**Proteome of human SH-SY5Y neuroblastoma cells expressing P301L tau-GFP (rows 1–212 of 7012)**

SH-SY5Y human neuroblastoma cells engineered to express a GFP-tagged, aggregation-prone P301L mutant of human tau were treated for 2 or 6 hours with DMSO or with one of two small molecules, 2a or 4, at 10 µM, then lysed whole in urea. The compounds come from a phenotypic screen for tau-aggregate clearance; the optimized lead binds endoplasmic reticulum proteins with thioredoxin domains, such as protein disulfide isomerase (P4HB), and activates ER-associated protein degradation. This page pools all conditions into a single view of what these cells contain.

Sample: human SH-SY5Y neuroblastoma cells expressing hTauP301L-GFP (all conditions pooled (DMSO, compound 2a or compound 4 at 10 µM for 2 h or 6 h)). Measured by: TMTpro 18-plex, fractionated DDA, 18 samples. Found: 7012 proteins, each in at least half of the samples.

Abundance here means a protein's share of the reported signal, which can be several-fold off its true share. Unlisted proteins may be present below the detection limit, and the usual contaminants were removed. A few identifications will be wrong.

| rank | gene name | accession | name | abundance (%) |
| --- | --- | --- | --- | --- |
| 1 | ACTB | P60709 | Actin, cytoplasmic 1 | 1.1 |
| 2 | H2BC12/H2BC4/H2BC12L/… | O60814 | Histone H2B type 1-K | 1.1 |
| 3 | H4C1 | P62805 | Histone H4 | 1 |
| 4 | HSP90AB1 | P08238 | Heat shock protein HSP 90-beta | 0.9 |
| 5 | H2AC18/H2AC14/H2AC12/… | Q6FI13 | Histone H2A type 2-A | 0.87 |
| 6 | GAPDH | P04406 | Glyceraldehyde-3-phosphate dehydrogenase | 0.87 |
| 7 | H3C15 | Q71DI3 | Histone H3.2 | 0.85 |
| 8 | DPYSL5 | Q9BPU6 | Dihydropyrimidinase-related protein 5 | 0.72 |
| 9 | EEF1A1/EEF1A1P5 | P68104 | Elongation factor 1-alpha 1 | 0.69 |
| 10 | HSPA8 | P11142 | Heat shock cognate 71 kDa protein | 0.69 |
| 11 | TUBB2B | Q9BVA1 | Tubulin beta-2B chain | 0.62 |
| 12 | TUBA1A/TUBA3D/TUBA3C | Q71U36 | Tubulin alpha-1A chain | 0.61 |
| 13 | HNRNPU | Q00839 | Heterogeneous nuclear ribonucleoprotein U | 0.56 |
| 14 | EEF2 | P13639 | Elongation factor 2 | 0.5 |
| 15 | PPIA | P62937 | Peptidyl-prolyl cis-trans isomerase A | 0.5 |
| 16 | PKM | P14618 | Pyruvate kinase PKM | 0.46 |
| 17 | DYNC1H1 | Q14204 | Cytoplasmic dynein 1 heavy chain 1 | 0.43 |
| 18 | HNRNPM | P52272 | Heterogeneous nuclear ribonucleoprotein M | 0.4 |
| 19 | HSPD1 | P10809 | 60 kDa heat shock protein, mitochondrial | 0.4 |
| 20 | ALDOA | P04075 | Fructose-bisphosphate aldolase A | 0.39 |
| 21 | PRKDC | P78527 | DNA-dependent protein kinase catalytic subunit | 0.37 |
| 22 | FASN | P49327 | Fatty acid synthase | 0.36 |
| 23 | NCL | P19338 | Nucleolin | 0.35 |
| 24 | HSP90AA1 | P07900 | Heat shock protein HSP 90-alpha | 0.32 |
| 25 | CCT8 | P50990 | T-complex protein 1 subunit theta | 0.31 |
| 26 | CLTC | Q00610 | Clathrin heavy chain 1 | 0.31 |
| 27 | ATP5F1A | P25705 | ATP synthase F(1) complex subunit alpha, mitochondrial | 0.31 |
| 28 | ENO1 | P06733 | Alpha-enolase | 0.3 |
| 29 | HNRNPK | P61978 | Heterogeneous nuclear ribonucleoprotein K | 0.29 |
| 30 | RPL3 | P39023 | Large ribosomal subunit protein uL3 | 0.28 |
| 31 | PFN1 | P07737 | Profilin-1 | 0.28 |
| 32 | HSP90B1 | P14625 | Endoplasmin | 0.28 |
| 33 | RPS9 | P46781 | Small ribosomal subunit protein uS4 | 0.28 |
| 34 | H1-4 | P10412 | Histone H1.4 | 0.27 |
| 35 | SFPQ | P23246 | Splicing factor, proline- and glutamine-rich | 0.27 |
| 36 | TPM3 | P06753 | Tropomyosin alpha-3 chain | 0.27 |
| 37 | YWHAE | P62258 | 14-3-3 protein epsilon | 0.27 |
| 38 | PARP1 | P09874 | Poly [ADP-ribose] polymerase 1 | 0.26 |
| 39 | HNRNPA2B1 | P22626 | Heterogeneous nuclear ribonucleoproteins A2/B1 | 0.24 |
| 40 | ARHGDIA | P52565 | Rho GDP-dissociation inhibitor 1 | 0.24 |
| 41 | HSPA5 | P11021 | Endoplasmic reticulum chaperone BiP | 0.23 |
| 42 | LRPPRC | P42704 | Leucine-rich PPR motif-containing protein, mitochondrial | 0.23 |
| 43 | LMNB1 | P20700 | Lamin-B1 | 0.23 |
| 44 | H1-5 | P16401 | Histone H1.5 | 0.23 |
| 45 | NONO | Q15233 | Non-POU domain-containing octamer-binding protein | 0.23 |
| 46 | CCT5 | P48643 | T-complex protein 1 subunit epsilon | 0.21 |
| 47 | RPS4X | P62701 | Small ribosomal subunit protein eS4, X isoform | 0.21 |
| 48 | PRDX1 | Q06830 | Peroxiredoxin-1 | 0.21 |
| 49 | DDX5 | P17844 | Probable ATP-dependent RNA helicase DDX5 | 0.21 |
| 50 | STMN1 | P16949 | Stathmin | 0.21 |
| 51 | NUMA1 | Q14980 | Nuclear mitotic apparatus protein 1 | 0.21 |
| 52 | VCP | P55072 | Transitional endoplasmic reticulum ATPase | 0.21 |
| 53 | CFL1 | P23528 | Cofilin-1 | 0.2 |
| 54 | CCT3 | P49368 | T-complex protein 1 subunit gamma | 0.2 |
| 55 | HSPE1 | P61604 | 10 kDa heat shock protein, mitochondrial | 0.2 |
| 56 | RPL4 | P36578 | Large ribosomal subunit protein uL4 | 0.2 |
| 57 | MYH10 | P35580 | Myosin-10 | 0.2 |
| 58 | NPM1 | P06748 | Nucleophosmin | 0.2 |
| 59 | PDIA3 | P30101 | Protein disulfide-isomerase A3 | 0.2 |
| 60 | UCHL1 | P09936 | Ubiquitin carboxyl-terminal hydrolase isozyme L1 | 0.19 |
| 61 | STIP1 | P31948 | Stress-induced-phosphoprotein 1 | 0.19 |
| 62 | PGK1 | P00558 | Phosphoglycerate kinase 1 | 0.19 |
| 63 | YWHAZ | P63104 | 14-3-3 protein zeta/delta | 0.19 |
| 64 | PRDX2 | P32119 | Peroxiredoxin-2 | 0.19 |
| 65 | DHX9 | Q08211 | ATP-dependent RNA helicase A | 0.19 |
| 66 | SPTBN1 | Q01082 | Spectrin beta chain, non-erythrocytic 1 | 0.19 |
| 67 | TLN1 | Q9Y490 | Talin-1 | 0.19 |
| 68 | TCP1 | P17987 | T-complex protein 1 subunit alpha | 0.19 |
| 69 | VIM | P08670 | Vimentin | 0.18 |
| 70 | FLNA | P21333 | Filamin-A | 0.18 |
| 71 | RPS3 | P23396 | Small ribosomal subunit protein uS3 | 0.18 |
| 72 | RPL6 | Q02878 | Large ribosomal subunit protein eL6 | 0.18 |
| 73 | HSPA4 | P34932 | Heat shock 70 kDa protein 4 | 0.18 |
| 74 | CCT2 | P78371 | T-complex protein 1 subunit beta | 0.18 |
| 75 | RPS16 | P62249 | Small ribosomal subunit protein uS9 | 0.18 |
| 76 | FSCN1 | Q16658 | Fascin | 0.18 |
| 77 | LMNA | P02545 | Prelamin-A/C | 0.18 |
| 78 | SPTAN1 | Q13813 | Spectrin alpha chain, non-erythrocytic 1 | 0.17 |
| 79 | RPL5 | P46777 | Large ribosomal subunit protein uL18 | 0.17 |
| 80 | HSPA9 | P38646 | Stress-70 protein, mitochondrial | 0.17 |
| 81 | HSPH1 | Q92598 | Heat shock protein 105 kDa | 0.17 |
| 82 | MDH2 | P40926 | Malate dehydrogenase, mitochondrial | 0.17 |
| 83 | PABPC1/PABPC3 | P11940 | Polyadenylate-binding protein 1 | 0.17 |
| 84 | SLC25A6 | P12236 | ADP/ATP translocase 3 | 0.17 |
| 85 | LDHA | P00338 | L-lactate dehydrogenase A chain | 0.17 |
| 86 | RPL7 | P18124 | Large ribosomal subunit protein uL30 | 0.16 |
| 87 | CCT7 | Q99832 | T-complex protein 1 subunit eta | 0.16 |
| 88 | RAN | P62826 | GTP-binding nuclear protein Ran | 0.16 |
| 89 | CCT4 | P50991 | T-complex protein 1 subunit delta | 0.16 |
| 90 | NME2 | P22392 | Nucleoside diphosphate kinase B | 0.16 |
| 91 | RPS2 | P15880 | Small ribosomal subunit protein uS5 | 0.16 |
| 92 | SNRNP200 | O75643 | U5 small nuclear ribonucleoprotein 200 kDa helicase | 0.16 |
| 93 | RPL11 | P62913 | Large ribosomal subunit protein uL5 | 0.16 |
| 94 | HSPA1A/HSPA1B | P0DMV8 | Heat shock 70 kDa protein 1A | 0.16 |
| 95 | P4HB | P07237 | Protein disulfide-isomerase | 0.15 |
| 96 | RPS7 | P62081 | Small ribosomal subunit protein eS7 | 0.15 |
| 97 | CCT6A | P40227 | T-complex protein 1 subunit zeta | 0.15 |
| 98 | GCN1 | Q92616 | Stalled ribosome sensor GCN1 | 0.15 |
| 99 | UBA1 | P22314 | Ubiquitin-like modifier-activating enzyme 1 | 0.15 |
| 100 | RPL10A | P62906 | Large ribosomal subunit protein uL1 | 0.15 |
| 101 | EIF4A1 | P60842 | Eukaryotic initiation factor 4A-I | 0.15 |
| 102 | HNRNPR | O43390 | Heterogeneous nuclear ribonucleoprotein R | 0.14 |
| 103 | HNRNPA0 | Q13151 | Heterogeneous nuclear ribonucleoprotein A0 | 0.14 |
| 104 | EEF1G | P26641 | Elongation factor 1-gamma | 0.14 |
| 105 | TUBB4B | P68371 | Tubulin beta-4B chain | 0.14 |
| 106 | KHDRBS1 | Q07666 | KH domain-containing, RNA-binding, signal transduction-associated protein 1 | 0.14 |
| 107 | SND1 | Q7KZF4 | Staphylococcal nuclease domain-containing protein 1 | 0.14 |
| 108 | HADHA | P40939 | Trifunctional enzyme subunit alpha, mitochondrial | 0.14 |
| 109 | KPNB1 | Q14974 | Importin subunit beta-1 | 0.14 |
| 110 | PDIA4 | P13667 | Protein disulfide-isomerase A4 | 0.14 |
| 111 | RPS18 | P62269 | Small ribosomal subunit protein uS13 | 0.14 |
| 112 | CKB | P12277 | Creatine kinase B-type | 0.14 |
| 113 | NASP | P49321 | Nuclear autoantigenic sperm protein | 0.14 |
| 114 | TRIM28 | Q13263 | Transcription intermediary factor 1-beta | 0.14 |
| 115 | SMC1A | Q14683 | Structural maintenance of chromosomes protein 1A | 0.14 |
| 116 | RPL35A | P18077 | Large ribosomal subunit protein eL33 | 0.14 |
| 117 | TPR | P12270 | Nucleoprotein TPR | 0.14 |
| 118 | EIF3A | Q14152 | Eukaryotic translation initiation factor 3 subunit A | 0.14 |
| 119 | ACLY | P53396 | ATP-citrate synthase | 0.13 |
| 120 | HNRNPC | P07910 | Heterogeneous nuclear ribonucleoproteins C1/C2 | 0.13 |
| 121 | DDX3X/DDX3Y | O00571 | ATP-dependent RNA helicase DDX3X | 0.13 |
| 122 | SFN | P31947 | 14-3-3 protein sigma | 0.13 |
| 123 | MCM4 | P33991 | DNA replication licensing factor MCM4 | 0.13 |
| 124 | PPIB | P23284 | Peptidyl-prolyl cis-trans isomerase B | 0.13 |
| 125 | PLEC | Q15149 | Plectin | 0.13 |
| 126 | HNRNPL | P14866 | Heterogeneous nuclear ribonucleoprotein L | 0.13 |
| 127 | AHCY | P23526 | Adenosylhomocysteinase | 0.13 |
| 128 | PRPF8 | Q6P2Q9 | Pre-mRNA-processing-splicing factor 8 | 0.13 |
| 129 | TMSB10 | P63313 | Thymosin beta-10 | 0.13 |
| 130 | RPL24 | P83731 | Large ribosomal subunit protein eL24 | 0.13 |
| 131 | YWHAQ | P27348 | 14-3-3 protein theta | 0.13 |
| 132 | SMARCA5 | O60264 | SWI/SNF-related matrix-associated actin-dependent regulator of chromatin subfamily A member 5 | 0.13 |
| 133 | HMGB1/HMGB1P1 | P09429 | High mobility group protein B1 | 0.13 |
| 134 | EPRS1 | P07814 | Bifunctional glutamate/proline--tRNA ligase | 0.12 |
| 135 | MYH9 | P35579 | Myosin-9 | 0.12 |
| 136 | TPI1 | P60174 | Triosephosphate isomerase | 0.12 |
| 137 | CALM3/CALM2/CALM1 | P0DP25 | Calmodulin-3 | 0.12 |
| 138 | SMC3 | Q9UQE7 | Structural maintenance of chromosomes protein 3 | 0.12 |
| 139 | PCNA | P12004 | Proliferating cell nuclear antigen | 0.12 |
| 140 | MAP1B | P46821 | Microtubule-associated protein 1B | 0.12 |
| 141 | SUPT16H | Q9Y5B9 | FACT complex subunit SPT16 | 0.12 |
| 142 | IDH2 | P48735 | Isocitrate dehydrogenase [NADP], mitochondrial | 0.12 |
| 143 | CANX | P27824 | Calnexin | 0.12 |
| 144 | RPS3A | P61247 | Small ribosomal subunit protein eS1 | 0.12 |
| 145 | SRSF1 | Q07955 | Serine/arginine-rich splicing factor 1 | 0.12 |
| 146 | TKT | P29401 | Transketolase | 0.12 |
| 147 | EIF5A/EIF5AL1 | P63241 | Eukaryotic translation initiation factor 5A-1 | 0.12 |
| 148 | GTF2I | P78347 | General transcription factor II-I | 0.12 |
| 149 | RPS15A | P62244 | Small ribosomal subunit protein uS8 | 0.12 |
| 150 | SSB | P05455 | Lupus La protein | 0.12 |
| 151 | HNRNPA1/HNRNPA1L3/HNRNPA1L2 | P09651 | Heterogeneous nuclear ribonucleoprotein A1 | 0.12 |
| 152 | EIF4A3 | P38919 | Eukaryotic initiation factor 4A-III | 0.12 |
| 153 | FKBP4 | Q02790 | Peptidyl-prolyl cis-trans isomerase FKBP4 | 0.11 |
| 154 | DDB1 | Q16531 | DNA damage-binding protein 1 | 0.11 |
| 155 | EIF4G1 | Q04637 | Eukaryotic translation initiation factor 4 gamma 1 | 0.11 |
| 156 | MTHFD1 | P11586 | C-1-tetrahydrofolate synthase, cytoplasmic | 0.11 |
| 157 | LGALS1 | P09382 | Galectin-1 | 0.11 |
| 158 | HMGN2 | P05204 | Non-histone chromosomal protein HMG-17 | 0.11 |
| 159 | ILF3 | Q12906 | Interleukin enhancer-binding factor 3 | 0.11 |
| 160 | ATP5F1B | P06576 | ATP synthase F(1) complex subunit beta, mitochondrial | 0.11 |
| 161 | RACK1 | P63244 | Small ribosomal subunit protein RACK1 | 0.11 |
| 162 | GDI2 | P50395 | Rab GDP dissociation inhibitor beta | 0.11 |
| 163 | RPL28 | P46779 | Large ribosomal subunit protein eL28 | 0.11 |
| 164 | HNRNPA3 | P51991 | Heterogeneous nuclear ribonucleoprotein A3 | 0.11 |
| 165 | RPL8 | P62917 | Large ribosomal subunit protein uL2 | 0.11 |
| 166 | RPL7A | P62424 | Large ribosomal subunit protein eL8 | 0.11 |
| 167 | RCC2 | Q9P258 | Protein RCC2 | 0.11 |
| 168 | AKR1B1 | P15121 | Aldo-keto reductase family 1 member B1 | 0.11 |
| 169 | MCM3 | P25205 | DNA replication licensing factor MCM3 | 0.11 |
| 170 | RPS5 | P46782 | Small ribosomal subunit protein uS7 | 0.11 |
| 171 | SRP14 | P37108 | Signal recognition particle 14 kDa protein | 0.11 |
| 172 | MCM6 | Q14566 | DNA replication licensing factor MCM6 | 0.1 |
| 173 | GPI | P06744 | Glucose-6-phosphate isomerase | 0.1 |
| 174 | EZR | P15311 | Ezrin | 0.1 |
| 175 | KHSRP | Q92945 | Far upstream element-binding protein 2 | 0.1 |
| 176 | RPL23A | P62750 | Large ribosomal subunit protein uL23 | 0.1 |
| 177 | MCM7 | P33993 | DNA replication licensing factor MCM7 | 0.1 |
| 178 | CAND1 | Q86VP6 | Cullin-associated NEDD8-dissociated protein 1 | 0.1 |
| 179 | XRCC5 | P13010 | X-ray repair cross-complementing protein 5 | 0.1 |
| 180 | RPL10 | P27635 | Large ribosomal subunit protein uL16 | 0.1 |
| 181 | CALR | P27797 | Calreticulin | 0.1 |
| 182 | YWHAG | P61981 | 14-3-3 protein gamma | 0.099 |
| 183 | MATR3 | P43243 | Matrin-3 | 0.099 |
| 184 | DPYSL3 | Q14195 | Dihydropyrimidinase-related protein 3 | 0.099 |
| 185 | RPL13 | P26373 | Large ribosomal subunit protein eL13 | 0.098 |
| 186 | SRSF3 | P84103 | Serine/arginine-rich splicing factor 3 | 0.098 |
| 187 | DPYSL2 | Q16555 | Dihydropyrimidinase-related protein 2 | 0.097 |
| 188 | SF3B3 | Q15393 | Splicing factor 3B subunit 3 | 0.097 |
| 189 | SMC2 | O95347 | Structural maintenance of chromosomes protein 2 | 0.097 |
| 190 | RPL12 | P30050 | Large ribosomal subunit protein uL11 | 0.097 |
| 191 | GART | P22102 | Trifunctional purine biosynthetic protein adenosine-3 | 0.096 |
| 192 | CAP1 | Q01518 | Adenylyl cyclase-associated protein 1 | 0.096 |
| 193 | NPEPPS | P55786 | Puromycin-sensitive aminopeptidase | 0.096 |
| 194 | HNRNPD | Q14103 | Heterogeneous nuclear ribonucleoprotein D0 | 0.096 |
| 195 | SRP9 | P49458 | Signal recognition particle 9 kDa protein | 0.095 |
| 196 | RALY | Q9UKM9 | RNA-binding protein Raly | 0.094 |
| 197 | GOT2 | P00505 | Aspartate aminotransferase, mitochondrial | 0.094 |
| 198 | TUFM | P49411 | Elongation factor Tu, mitochondrial | 0.094 |
| 199 | UBE2N/UBE2NL | P61088 | Ubiquitin-conjugating enzyme E2 N | 0.094 |
| 200 | TOP1 | P11387 | DNA topoisomerase 1 | 0.093 |
| 201 | DDX39B | Q13838 | Spliceosome RNA helicase DDX39B | 0.093 |
| 202 | RPL13A | P40429 | Large ribosomal subunit protein uL13 | 0.092 |
| 203 | KIF5B | P33176 | Kinesin-1 heavy chain | 0.092 |
| 204 | TALDO1 | P37837 | Transaldolase | 0.092 |
| 205 | PPP2R1A | P30153 | Serine/threonine-protein phosphatase 2A 65 kDa regulatory subunit A alpha isoform | 0.092 |
| 206 | XRCC6 | P12956 | X-ray repair cross-complementing protein 6 | 0.091 |
| 207 | DARS1 | P14868 | Aspartate--tRNA ligase, cytoplasmic | 0.091 |
| 208 | CHD4 | Q14839 | Chromodomain-helicase-DNA-binding protein 4 | 0.091 |
| 209 | HNRNPDL | O14979 | Heterogeneous nuclear ribonucleoprotein D-like | 0.091 |
| 210 | RARS1 | P54136 | Arginine--tRNA ligase, cytoplasmic | 0.091 |
| 211 | LDHB | P07195 | L-lactate dehydrogenase B chain | 0.09 |
| 212 | IMMT | Q16891 | MICOS complex subunit MIC60 | 0.09 |

Cytoskeletal proteins, histones, chaperones such as HSP90 and HSC70, and glycolytic enzymes like GAPDH and pyruvate kinase dominate the top of the list, as expected for a cultured cell line. Neuronal-development proteins such as dihydropyrimidinase-related protein 5, tubulin beta-2B and stathmin also rank high, in keeping with the neural-crest origin of this neuroblastoma line.